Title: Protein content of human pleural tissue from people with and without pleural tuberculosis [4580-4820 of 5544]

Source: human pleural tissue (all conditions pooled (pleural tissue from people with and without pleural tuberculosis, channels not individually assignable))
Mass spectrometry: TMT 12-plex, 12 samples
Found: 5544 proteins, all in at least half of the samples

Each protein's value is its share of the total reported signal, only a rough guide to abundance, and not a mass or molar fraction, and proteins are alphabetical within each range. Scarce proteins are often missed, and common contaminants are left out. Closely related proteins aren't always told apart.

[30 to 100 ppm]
ADI1
ALAS1
ANKRD30B
AP5S1
APOL6
ARHGEF17
ARL3
ARL5B
ARMCX1
ASCC2
ATP5IF1
B3GLCT
BAG2
BAG4
BIRC2
BLOC1S5
BNIP2
BPHL
BPTF
BRD1
BRD8
CA5B
CCDC102A
CCN1
CDC123
CDC37L1
CDC42EP1
CETP
CHD1L
CNOT9
COPS3
COQ9
CPA3
CYB5B
DDB2
DECR2
DENND1B
DNAJC5
DOK3
DUS1L
DUS3L
EMC10
ENOSF1
ENPP4
EPHB2
EXOC6
FCAR
FLT1
FOLR3
FXN
GALT
GEMIN4
GGPS1
GJA1
GPR108
GSDMA
GTF2A1
GTF2E1
HDHD3
HERC2
HOMER3
IGHV3-64
IMP4
INPP5K
IRF2BP1
JAML
KIAA0513
KIFC3
KRAS
LCAT
LENG8
LGMN
LIN7C
MAP3K2
MAPK13
MCUB
MED8
MFAP2
MLH1
MON1B
MOXD1
MPDZ
MPG
MPI
MRAS
MRPL43
MTMR10
MYH14
NAA16
NFYC
NOTCH1
NSA2
NUBP2
NUDT16
NUDT9
PAFAH1B2
PALM
PCDHGC3
PDCD6
PDK1
PHYKPL
PLCL1
PNO1
PRND
PRORP
PROZ
PRPF39
PTGR2
PTMS
PTRH2
RAB29
RAB5B
RABGGTB
RARRES2
RDH10
RETREG3
RPF2
RPL19
RSF1
SARS2
SCO2
SCRN2
SEMA7A
SF3B4
SF3B6
SHANK3
SHC1
SIK3
SIPA1L1
SLAMF7
SLC25A40
SMG8
SNRPE
SNX33
SOS2
SPIN1
SPP2
SUMF1
SYTL1
SYTL2
TARBP2
TGFBR2
TK2
TLR3
TMEM87B
TRAPPC14
TRIP6
TSPAN6
TYW1
UAP1L1
UBAP1
UBAP2
UBE3C
UBR5
XPNPEP2
ZNF207
ZNF346

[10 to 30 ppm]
ABLIM3
ACAT2
AGO1
ALPL
ARAP3
ARID3A
ARMCX2
ASRGL1
ATP5MG
BTN2A1
CBS
CCDC186
CDA
CHD1
CHTOP
COBLL1
CPA4
CPZ
CTDP1
CYP4F3
DDX39A
DYRK1A
EPHX2
FBXL20
GALNT10
GDAP1
GP1BB
HIP1R
HLA-E
HMGN3
IGFBP4
INPP5A
LIX1L
LRCH1
LYRM4
MAN2A2
MAP3K6
MEFV
MILR1
MRPL12
MRPL38
MRPS16
MRPS31
MRPS34
MTRR
NFKBIE
NISCH
NOL6
ODR4
OMD
OSBPL5
OXSM
PDK3
PIN4
PNKD
PPIL2
PSAT1
PVR
QPCTL
RFC5
RFT1
RNF167
RPP30
RPS26
SDAD1
SDHC
SH3PXD2A
SLC16A7
SLC67A1
TAOK2
THEM6
TIMM21
TLR7
TMEM230
TMEM62
TRAF6
TRANK1
UBE2G1
UNC119
UNC93B1
VPS52
WASL
WDR43
ZNF592